## Mus musculus Arcn1 – Coatomer subunit delta (entries 1 to 241 of 483)

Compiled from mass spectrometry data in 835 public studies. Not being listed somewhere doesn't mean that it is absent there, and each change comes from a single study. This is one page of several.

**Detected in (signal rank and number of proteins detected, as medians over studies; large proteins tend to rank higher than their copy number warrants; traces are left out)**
  sublingual gland [rank 110 of 3900 (1 study)]
  submandibular gland [rank 150 of 3900 (1 study)]
  pancreatic islets [rank 180 of 5500 (7 studies, 130 to 560)]
  mini-oocytes [rank 240 of 6000 (1 study)]
  embryo head [rank 280 of 7400 (1 study)]
  skin fibroblasts [rank 240 of 5400 (1 study)]
  pancreas [rank 240 of 4800 (4 studies, 76 to 300)]
  lung fibroblasts [rank 290 of 7100 (1 study)]
  proximal colon [rank 280 of 5900 (1 study)]
  B16 cells [rank 270 of 5600 (1 study)]
  pancreatic beta cells [rank 200 of 2700 (2 studies, 120 to 280)]
  cardiac endothelial cells [rank 180 of 2100 (1 study)]
  Paneth cells [rank 260 of 4600 (1 study)]
  pericytes [rank 280 of 5000 (1 study)]
  lacrimal gland [rank 150 of 1500 (1 study)]
  distal colon [rank 320 of 6000 (1 study)]
  Paneth cells (Mus musculus with Salmonella enterica) [rank 290 of 4600 (1 study)]
  N9 microglia [rank 340 of 6300 (1 study)]
  B16-F10 cells [rank 380 of 7400 (1 study)]
  glomeruli [rank 440 of 9700 (1 study)]
  gastric epithelial cells [rank 300 of 4400 (1 study)]
  tenocytes [rank 350 of 6200 (1 study)]
  hepatoma cells [rank 420 of 8600 (1 study)]
  colon epithelium (Mus musculus with Citrobacter rodentium) [rank 360 of 6300 (1 study)]
  Th2 cells [rank 380 of 7200 (2 studies, 310 to 460)]
  late 2-cell embryo [rank 330 of 5200 (2 studies, 280 to 380)]
  ovary [rank 380 of 6900 (2 studies, 320 to 450)]
  liver sinusoidal endothelial cells [rank 390 of 6500 (1 study)]
  colon (Mus musculus with Citrobacter rodentium) [rank 340 of 4700 (1 study)]
  NSC-34 cells [rank 400 of 6300 (1 study)]
  late 1-cell embryo [rank 380 of 5200 (2 studies, 290 to 460)]
  blood progenitor cells [rank 470 of 8300 (1 study)]
  MII oocytes [rank 320 of 3800 (4 studies, 280 to 440)]
  bone marrow monocytes [rank 340 of 4100 (1 study)]
  embryo [rank 390 of 5400 (2 studies, 260 to 530)]
  germinal vesicle oocytes [rank 330 of 3800 (2 studies, 200 to 470)]
  activated splenocytes [rank 390 of 5000 (1 study)]
  podocytes [rank 400 of 5500 (2 studies, 330 to 480)]
  somites [rank 480 of 7500 (1 study)]
  anterior presomitic mesoderm [rank 480 of 7500 (1 study)]
  posterior presomitic mesoderm [rank 480 of 7400 (1 study)]
  spinal cord macrophages [rank 530 of 8400 (1 study)]
  lymph node fibroblastic reticular cells [rank 300 of 2800 (1 study)]
  inhibitory forebrain neurons [rank 360 of 3800 (1 study)]
  spinal cord neural stem cells [rank 440 of 5400 (1 study)]
  KPK cells [rank 360 of 3700 (1 study)]
  spermatocytes [rank 500 of 7000 (1 study)]
  calvarial osteoblasts [rank 420 of 4800 (1 study)]
  preosteoclasts [rank 460 of 5600 (1 study)]
  kidney glomerulus [rank 580 of 8800 (1 study)]
  liver endothelial cells [rank 400 of 4100 (1 study)]
  alveolar type 2 cells [rank 380 of 3700 (1 study)]
  LLC cells [rank 460 of 5500 (1 study)]
  activated CD4+ T cells [rank 430 of 4600 (2 studies, 370 to 480)]
  colon secretory progenitor cells [rank 210 of 1100 (1 study)]
  MH22a cells [rank 500 of 6300 (1 study)]
  bEnd.3 cells [rank 470 of 5300 (2 studies, 460 to 490)]
  spermatogonia [rank 500 of 5900 (2 studies, 440 to 560)]
  prostate [rank 370 of 3100 (2 studies, 340 to 390)]
  spinal cord stem cell cultures [rank 470 of 4900 (1 study)]
  diaphragm [rank 520 of 6100 (1 study)]
  cortical astrocytes [rank 420 of 3900 (2 studies, 200 to 640)]
  full-grown oocytes [rank 380 of 3200 (2 studies, 240 to 520)]
  cardiac outflow tract [rank 540 of 6200 (1 study)]
  thymus [rank 610 of 7800 (3 studies, 560 to 790)]
  intestine [rank 530 of 6000 (4 studies, 190 to 1300)]
  MEF cells [rank 490 of 5100 (1 study)]
  8-cell embryo [rank 300 of 1900 (4 studies, 250 to 410)]
  colon epithelial cells [rank 480 of 4700 (5 studies, 360 to 810)]
  MIN6 cells [rank 530 of 5600 (2 studies, 210 to 840)]
  fibroblasts [rank 560 of 6400 (2 studies, 340 to 780)]
  C2C12 cells [rank 550 of 6100 (2 studies, 440 to 660)]
  oocytes [rank 320 of 2000 (8 studies, middle half 260 to 450)]
  colon [rank 420 of 3300 (12 studies, middle half 370 to 520)]
  colon enterocytes [rank 280 of 1500 (1 study)]
  peritoneal mast cells [rank 490 of 4700 (1 study)]
  jejunum [rank 490 of 4500 (4 studies, 280 to 850)]
  activated B cells [rank 650 of 7800 (2 studies, 570 to 730)]
  nucleus pulposus [rank 480 of 4300 (1 study)]
  colonic mucus [rank 290 of 1500 (1 study)]
  KP-1 cells [rank 450 of 3600 (1 study)]
  pancreatic cancer organoids [rank 530 of 5100 (1 study)]
  lymph node T cells [rank 630 of 7000 (1 study)]
  peritoneal exudate cells [rank 520 of 4700 (1 study)]
  large intestine [rank 650 of 7300 (1 study)]
  CD8+ T cells [rank 620 of 6500 (15 studies, middle half 580 to 850)]
  TtT/GF cells [rank 340 of 2000 (1 study)]
  small intestine [rank 560 of 5200 (3 studies, 300 to 670)]
  cytotoxic T cells [rank 630 of 6600 (5 studies, 500 to 730)]
  4-cell embryo [rank 320 of 1700 (4 studies, 250 to 420)]
  cultured microglia [rank 660 of 7000 (1 study)]
  natural killer cells [rank 540 of 4600 (2 studies, 450 to 630)]
  forepaw [rank 470 of 3500 (1 study)]
  cortical thymic epithelial cells [rank 430 of 2900 (1 study)]
  forebrain excitatory neurons [rank 540 of 4700 (1 study)]
  osteoclasts [rank 470 of 3400 (1 study)]
  peritoneal macrophages [rank 670 of 6800 (1 study)]
  leukemia stem cells [rank 630 of 6100 (2 studies, 380 to 880)]
  NIH-3T3 cells [rank 550 of 4600 (8 studies, middle half 510 to 600)]
  spleen [rank 650 of 6300 (12 studies, middle half 560 to 900)]
  head [rank 620 of 5800 (1 study)]
  colon absorptive progenitor cells [rank 330 of 1600 (1 study)]
  morula [rank 400 of 2400 (4 studies, 290 to 620)]
  MPC3 cells [rank 420 of 2500 (1 study)]
  granulosa cells [rank 480 of 3200 (1 study)]
  cortical neurons (Mus musculus with West Nile virus) [rank 590 of 4800 (1 study)]
  neocortex [rank 610 of 5100 (1 study)]
  visceral adipose tissue [rank 670 of 6300 (2 studies, 470 to 880)]
  oocytes and preimplantation embryos [rank 430 of 2600 (1 study)]
  lineage-negative bone marrow cells [rank 540 of 4000 (1 study)]
  pancreatic ductal adenocarcinoma xenograft (Homo sapiens with Mus musculus) [rank 450 of 2800 (1 study)]
  kidney medullary cells [rank 550 of 4200 (1 study)]
  lung tumor-derived cells [rank 360 of 1800 (1 study)]
  periodontal ligament [rank 190 of 500 (1 study)]
  intestinal epithelial cells [rank 740 of 7300 (1 study)]
  reprogrammed hepatocytes [rank 540 of 3800 (1 study)]
  LM3 cells [rank 660 of 5800 (1 study)]
  IMG microglial cells [rank 770 of 7700 (2 studies, 690 to 850)]
  cancer-associated fibroblasts [rank 660 of 5500 (1 study)]
  muscle satellite cells [rank 460 of 2700 (1 study)]
  Hoxb8-derived macrophages [rank 640 of 5100 (2 studies, 560 to 710)]
  neural progenitor cells [rank 430 of 2400 (3 studies, 330 to 740)]
  epididymal white adipose tissue [rank 620 of 4800 (5 studies, 290 to 1200)]
  spleen B cells [rank 690 of 5900 (2 studies, 680 to 690)]
  cecum [rank 580 of 4200 (1 study)]
  stomach [rank 790 of 7700 (3 studies, 770 to 810)]
  dorsal root ganglion [rank 800 of 7900 (3 studies, 510 to 910)]
  T-cell blasts [rank 580 of 4100 (1 study)]
  neural stem cells [rank 540 of 3600 (4 studies, 330 to 970)]
  muscle stem cells [rank 690 of 5900 (2 studies, 650 to 740)]
  testis [rank 650 of 5200 (9 studies, middle half 500 to 730)]
  cortical cultures (Mus musculus with Human alphaherpesvirus 1) [rank 580 of 4100 (1 study)]
  embryonic fibroblasts [rank 630 of 4800 (26 studies, middle half 450 to 750)]
  CD4+ T cells [rank 710 of 6100 (9 studies, middle half 640 to 830)]
  iKras PDAC cells [rank 650 of 5100 (1 study)]
  lung tumor [rank 650 of 5000 (2 studies, 480 to 810)]
  hematopoietic stem cells [rank 660 of 5100 (2 studies, 530 to 780)]
  mIMCD-3 cells [rank 660 of 5100 (2 studies, 610 to 700)]
  blood basophils [rank 560 of 3700 (1 study)]
  BV-2 cells [rank 720 of 6000 (5 studies, 490 to 1000)]
  glomerular endothelial cells [rank 590 of 4000 (1 study)]
  alveolar macrophages [rank 590 of 4000 (1 study)]
  Ba/F3 cells [rank 660 of 4900 (3 studies, 500 to 710)]
  bone marrow neutrophils [rank 570 of 3700 (4 studies, 370 to 1200)]
  cecal submucosal edema [rank 430 of 2100 (1 study)]
  induced regulatory T cells [rank 580 of 3800 (1 study)]
  RAW264.7 cells [rank 660 of 4900 (5 studies, 540 to 810)]
  naive CD8+ T cells [rank 650 of 4700 (2 studies, 640 to 650)]
  small cell lung cancer cells [rank 710 of 5700 (1 study)]
  colon crypt stem cells [rank 380 of 1600 (1 study)]
  seminal vesicle [rank 220 of 560 (1 study)]
  1-cell embryo [rank 430 of 2000 (2 studies, 390 to 460)]
  back skin [rank 580 of 3600 (1 study)]
  B cells [rank 760 of 6000 (3 studies, 720 to 1000)]
  2-cell embryo [rank 420 of 1800 (2 studies, 420 to 430)]
  naive CD4+ T cells [rank 580 of 3500 (4 studies, 280 to 910)]
  cortical cultures [rank 650 of 4200 (1 study)]
  CLU177 cells [rank 640 of 4100 (1 study)]
  round spermatids [rank 780 of 6100 (2 studies, 530 to 1000)]
  lens [rank 550 of 3100 (2 studies, 460 to 650)]
  subcutaneous adipose tissue [rank 800 of 6200 (2 studies, 660 to 930)]
  RAW264.7 cells (Mus musculus with Streptococcus suis) [rank 540 of 2800 (1 study)]
  paw skin [rank 850 of 6900 (2 studies, 660 to 1000)]
  bone marrow-derived macrophages [rank 610 of 3600 (13 studies, middle half 530 to 630)]
  peripheral nerve [rank 560 of 2900 (1 study)]
  lung neutrophils [rank 650 of 4000 (2 studies, 550 to 750)]
  blood myeloid cells [rank 800 of 6000 (1 study)]
  blastocyst [rank 670 of 4200 (5 studies, 440 to 950)]
  MutuDC cells [rank 830 of 6400 (1 study)]
  metaphase II oocytes [rank 420 of 1600 (1 study)]
  neuroblastoma tumor [rank 940 of 8200 (2 studies, 720 to 1200)]
  lens fiber cells [rank 500 of 2300 (1 study)]
  cortical neurons [rank 730 of 4900 (9 studies, middle half 580 to 980)]
  bone marrow pro/pre-B cells [rank 680 of 4200 (1 study)]
  ML-1 cells [rank 880 of 7000 (1 study)]
  AML cells [rank 790 of 5600 (1 study)]
  gastruloids [rank 750 of 5000 (1 study)]
  3T3-L1 adipocytes [rank 580 of 3000 (1 study)]
  intestinal organoids [rank 720 of 4600 (3 studies, 580 to 730)]
  monocytic MDSCs [rank 460 of 1900 (1 study)]
  midbrain [rank 770 of 5100 (1 study)]
  pluripotent stem cells [rank 900 of 7000 (1 study)]
  trachea [rank 390 of 1300 (1 study)]
  liver [rank 750 of 4600 (92 studies, middle half 570 to 950)]
  NCU10K cells [rank 660 of 3600 (1 study)]
  GT1-7 cells [rank 670 of 3700 (1 study)]
  bone marrow inflammatory monocytes [rank 900 of 6700 (1 study)]
  E0771 cells [rank 860 of 6000 (1 study)]
  neural retina [rank 880 of 6200 (2 studies, 680 to 1100)]
  sciatic nerve [rank 830 of 5500 (6 studies, 440 to 1400)]
  T cells [rank 890 of 6100 (3 studies, 590 to 930)]
  tail tendon [rank 550 of 2300 (1 study)]
  ileum [rank 460 of 1600 (3 studies, 390 to 720)]
  thoracic aorta [rank 1000 of 7900 (1 study)]
  microglia [rank 870 of 5600 (10 studies, middle half 690 to 1000)]
  mesangial cells [rank 690 of 3500 (1 study)]
  right atrium [rank 870 of 5500 (2 studies, 730 to 1000)]
  spleen T cells [rank 680 of 3300 (1 study)]
  bone marrow-derived dendritic cells (Mus musculus with Murine coronavirus) [rank 590 of 2600 (1 study)]
  γδT17 cells [rank 920 of 6100 (1 study)]
  AML12 cells [rank 750 of 4100 (3 studies, 480 to 1000)]
  J774A.1 cells [rank 920 of 5900 (1 study)]
  macrophages [rank 890 of 5500 (2 studies, 850 to 940)]
  preCFU-E bone marrow progenitors [rank 810 of 4400 (1 study)]
  astrocytes [rank 1000 of 6800 (2 studies, 450 to 1600)]
  kidney [rank 870 of 5100 (27 studies, middle half 630 to 1100)]
  embryonic stem cells [rank 860 of 4900 (26 studies, middle half 670 to 1100)]
  brain endothelial cells [rank 810 of 4300 (5 studies, 510 to 1100)]
  lung [rank 880 of 5000 (21 studies, middle half 640 to 1100)]
  hippocampal neurons [rank 1100 of 7300 (2 studies, 990 to 1100)]
  small intestine epithelium [rank 820 of 4200 (2 studies, 740 to 900)]
  hematopoietic progenitor cells [rank 1000 of 6600 (1 study)]
  prefrontal cortex [rank 940 of 5600 (4 studies, 770 to 1500)]
  left atrium [rank 920 of 5300 (2 studies, 710 to 1100)]
  immortalized macrophages [rank 740 of 3400 (2 studies, 740 to 750)]
  embryonic cerebral cortex [rank 1000 of 6200 (2 studies, 850 to 1100)]
  kidney tubules [rank 990 of 6100 (2 studies, 840 to 1100)]
  forebrain [rank 870 of 4700 (2 studies, 510 to 1200)]
  bone marrow-derived dendritic cells [rank 710 of 2900 (2 studies, 570 to 850)]
  Pfa1 cells [rank 840 of 4100 (1 study)]
  gonadal adipose tissue [rank 1100 of 6400 (1 study)]
  gonadal white adipocytes [rank 1200 of 7600 (1 study)]
  RIL-175 cells [rank 580 of 1900 (1 study)]
  Y1 cells [rank 780 of 3400 (1 study)]
  preMegE bone marrow progenitors [rank 870 of 4200 (1 study)]
  colon tuft cells [rank 390 of 830 (1 study)]
  cortical projection neurons [rank 510 of 1400 (1 study)]
  Hoxb8-derived neutrophils [rank 850 of 3900 (1 study)]
  marginal zone B cells [rank 960 of 4900 (1 study)]
  splenic marginal zone B cells [rank 960 of 4900 (1 study)]
  subcutaneous white adipose tissue [rank 1100 of 6100 (3 studies, 1100 to 1300)]
  Neuro-2a cells [rank 1000 of 5200 (4 studies, 600 to 1700)]
  thalamus [rank 1300 of 8800 (1 study)]
  lung adenocarcinoma cells [rank 1000 of 5500 (1 study)]
  EpH4 cells [rank 590 of 1800 (1 study)]
  primary myoblasts [rank 1000 of 5000 (2 studies, 970 to 1000)]
  bone marrow-derived macrophages (Mus musculus with Mycobacterium avium) [rank 660 of 2100 (1 study)]
  retinal progenitor cells [rank 980 of 4700 (1 study)]
  bone marrow [rank 960 of 4400 (4 studies, 870 to 980)]
  dorsal root ganglion macrophages [rank 620 of 1900 (1 study)]
  Hoxb8-FL cells [rank 730 of 2600 (1 study)]